Title: Unc93b1 (Protein unc-93 homolog B1) in Mus musculus [Q8VCW4]

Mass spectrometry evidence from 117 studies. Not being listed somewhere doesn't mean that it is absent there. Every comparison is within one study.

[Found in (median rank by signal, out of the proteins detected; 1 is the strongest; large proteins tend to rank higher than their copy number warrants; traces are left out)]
* MutuDC cells | #810 of 6400 (1 study)
* spinal cord macrophages | #1100 of 8400 (1 study)
* preosteoclasts | #900 of 5600 (1 study)
* splenic red pulp macrophages | #1000 of 6400 (1 study)
* microglia | #1100 of 6100 (8 studies, middle half 870 to 1400)
* marginal zone B cells | #1000 of 4900 (1 study)
* splenic marginal zone B cells | #1000 of 4900 (1 study)
* liver sinusoidal endothelial cells | #1200 of 6500 (1 study)
* cultured microglia | #1300 of 7000 (1 study)
* spleen B cells | #1200 of 5900 (2 studies, 1100 to 1400)
* bone marrow-derived macrophages | #1200 of 5100 (11 studies, middle half 990 to 1800)
* IMG microglial cells | #1500 of 7700 (2 studies, 1300 to 1700)
* AML cells | #1400 of 5600 (1 study)
* peritoneal macrophages | #1600 of 6800 (1 study)
* activated B cells | #1800 of 7800 (2 studies, 1300 to 2300)
* J774A.1 cells | #1700 of 5900 (1 study)
* blood myeloid cells | #1900 of 6000 (1 study)
* B cells | #1900 of 6000 (3 studies, 920 to 2800)
* RAW264.7 cells | #1800 of 5300 (3 studies, 1800 to 2700)
* alveolar macrophages | #1700 of 4000 (1 study)
* spleen | #2200 of 6600 (11 studies, middle half 1500 to 2500)
* gonadal white adipocytes | #2300 of 7600 (1 study)
* liver-recruited macrophages | #1900 of 4600 (1 study)
* visceral adipose tissue | #2800 of 8700 (1 study)
* bone marrow-derived macrophages (Mus musculus with Mycobacterium avium) | #1400 of 2100 (1 study)
* bone marrow-derived dendritic cells | #1600 of 2900 (2 studies, 1600 to 1700)
* bone marrow pro/pre-B cells | #2000 of 4200 (1 study)
* immortalized bone marrow-derived macrophages | #2500 of 6300 (1 study)
* BV-2 cells | #2600 of 6200 (3 studies, 2000 to 4100)
* lineage-negative bone marrow cells | #2200 of 4000 (1 study)
* bone marrow monocytes | #2400 of 4100 (1 study)
* subcutaneous adipose tissue | #3500 of 8700 (1 study)
* colon | #3600 of 8800 (3 studies, 3100 to 3700)
* brain endothelial cells | #2800 of 5500 (3 studies, 2600 to 3900)
* Hoxb8-derived neutrophils | #2400 of 3900 (1 study)
* immortalized macrophages | #2900 of 4900 (1 study)
* liver endothelial cells | #2600 of 4100 (1 study)
* N9 microglia | #3400 of 6300 (1 study)
* subcutaneous white adipose tissue | #3500 of 6900 (2 studies, 3400 to 3600)
* brown adipose tissue | #4000 of 7900 (1 study)
* CD4+ T cells | #3900 of 7100 (1 study)
* epididymal white adipose tissue | #4000 of 6700 (2 studies, 3300 to 4600)
* mammary xenograft tumor (Homo sapiens with Mus musculus) | #4500 of 8300 (1 study)
* lung | #4600 of 8400 (5 studies, 3000 to 5600)
* liver | #4000 of 6200 (13 studies, middle half 3600 to 4300)
* jejunum | #4600 of 7600 (2 studies, 3200 to 6100)
* colon epithelial cells | #4600 of 7300 (2 studies, 4500 to 4700)
* cytotoxic T cells | #4500 of 6600 (1 study)
* intestine | #5100 of 8000 (1 study)
* small intestine | #4700 of 6900 (1 study)
* hepatoma cells | #5400 of 8600 (1 study)
* T cells | #5100 of 7400 (1 study)
* glomeruli | #6400 of 9700 (1 study)

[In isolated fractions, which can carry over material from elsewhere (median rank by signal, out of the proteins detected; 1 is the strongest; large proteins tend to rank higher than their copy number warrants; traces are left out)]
* RAW264.7 cells, phagosomes | #370 of 2800 (1 study)
* bone marrow-derived dendritic cells, phagosomes | #480 of 2300 (1 study)
* splenic dendritic cells, intracellular compartment | #420 of 1500 (1 study)
* spleen, integral membranes | #540 of 2200 (1 study)
* bone marrow-derived macrophages, phagosomes | #560 of 2100 (1 study)
* bone marrow, membranes | #1200 of 8500 (1 study)
* J774 macrophages, light membranes | #860 of 3100 (1 study)

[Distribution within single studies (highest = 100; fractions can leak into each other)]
* cultured microglia 100, microglia 77, BV-2 cells 24

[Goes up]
* LPS + IL-4 stimulation vs naive — primary B cells from mouse lymph nodes, activated in culture — 1.6× (n=3)
* anti-CD40 (40 h) vs naive — B cells purified from lymph nodes of adult C57BL/6 mice — 1.6× (n=3)
* anti-CD40 + IL-4 (40 h) vs naive — B cells purified from lymph nodes of adult C57BL/6 mice — 1.6× (n=3)
* Compound 27 Elovl1 inhibitor (5 days) vs vehicle — cytoplasmic fraction of bone marrow cells from INR leukemic mice co-cultured with bone marrow endothelial cells — 1.7× (n=3)
* Compound 27 Elovl1 inhibitor (7 days) vs vehicle — membrane fraction of bone marrow cells from INR leukemic mice co-cultured with bone marrow endothelial cells — 2.9× (n=3)
* lysolecithin lesion at 7 dpi vs no injection — corpus callosum of mice — quantified only in 7 dpi (n=4)
* lysolecithin lesion at 14 dpi vs no injection — corpus callosum of mice — quantified only in 14 dpi (n=5)
* day 4 neutrophils vs day 0 progenitors, control cells — neutrophils differentiated from mouse Hoxb8 cells for 4 days vs mouse Hoxb8 cell-derived progenitors, before differentiation — 4.9× (n=3)
* LPS (12 h) vs untreated — immortalised bone marrow-derived macrophages (iBMDM) from mice, control sgRNA — 1.6× (n=4)
* liver-specific Uox knockout vs control — kidney of mice with hepatocyte-specific Uox deletion and control mice — 2.4× (n=6)
* AML1-ETO-driven vs MLL-AF9-driven leukemia — leukemia stem cell-enriched GFP+Kit+ bone marrow cells from mice transplanted with LSK cells transduced with an oncogene — 3.2× (n=4)
* Slc6a6 (TauT) knockout vs wild type — Lin-negative leukemia stem cells sorted from spleens of leukemic mice — 2.9× (n=5)
* advanced NASH (fibrotic) vs normal — liver of mice — 2.4× (n=8)
* hepatocyte-specific Atg7 knockout vs control — cytoplasmic fraction of livers from 3-month-old C57BL/6 mice — 4.9×
* bleomycin-induced fibrosis at day 28 vs healthy day 0 — lung tissue of mice — 1.7× (n=4)
* bleomycin (21 days) vs PBS, in wild type — lung of adult C57BL/6J mice — 1.5× (n=3)
* cerulein-induced acute pancreatitis vs sham — pancreas of mice — 2.6× (n=6)
* IFN-γ activation vs resting — phagosomes isolated from RAW264.7 mouse macrophages — 3.3× (n=3)
* Pkp2 conditional knockout vs control — right ventricle of mice — 1.4× (n=5)
* imiquimod with vehicle gel vs vehicle gel only — back skin of adult mice — 2× (n=6)
* 4 weeks vs 1 week of age — spleen of C57BL/6J mice — 2.2× (n=10)

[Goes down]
* MYCi361 vs untreated, both activated — primary B cells from mouse lymph nodes — 1.5× (n=3)
* TLR9 ligand added vs none, in wild-type B cells stimulated with anti-IgM and anti-CD40 — splenic CD23+ B cells from mice, purified and stimulated in vitro — 1.3× (n=4)
* TLR9 ligand added vs none, in Rock1 knockout B cells stimulated with anti-IgM and anti-CD40 — splenic CD23+ B cells from mice, purified and stimulated in vitro — 1.4× (n=4)
* CD3/CD28 activation for 24 h vs non-stimulated, empty vector — primary CD4+ T cells from mice transduced with an empty vector — 1.9× (n=4)
* CD3/CD28 activation for 48 h vs non-stimulated, empty vector — primary CD4+ T cells from mice transduced with an empty vector — 2× (n=4)
* Pam3CSK4 priming then transfected Kdo2-lipid A vs untreated — immortalized bone-marrow-derived macrophages from mice — quantified only in Untreated (n=3)
* cold (5 °C) vs thermoneutral (30 °C), 3 weeks — subcutaneous white adipose tissue of male C57BL/6J mice — 1.6× (n=5)

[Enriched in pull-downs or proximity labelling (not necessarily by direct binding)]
* LysoTag lysosome IP vs mock IP, VPS35 D620N — anti-HA pull-downs from immortalized mouse embryonic fibroblasts — quantified only in D620N lysosome IP (n=6)
* LysoTag (L+) lysosome IP vs control (L-) IP — lysosome immunoprecipitates from liver of adult mice — 40× (n=3)
* biotin added vs no biotin, after yeast cell uptake — streptavidin pull-downs from mouse MuTuDC dendritic cells expressing TurboID-IRAP — quantified only in with biotin (n=4)
* TMEM192-3xHA anti-HA LysoIP vs untagged background, cells expressing human APOE3 — anti-HA lysosome immunoprecipitates from mouse Neuro-2a neuroblastoma cells — 7000× (n=3)

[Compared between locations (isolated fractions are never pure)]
* isolated brain endothelial cells vs full brain tissue — Mus musculus — quantified only in Brain endothelial cells (n=4)
* cTECs vs mTECs — Mus musculus — 1.8× lower (n=3)
* pDC vs cDC2 — Mus musculus — 1.8× higher (n=4)
* thymus vs spleen — Mus musculus — quantified only in spleen (n=3)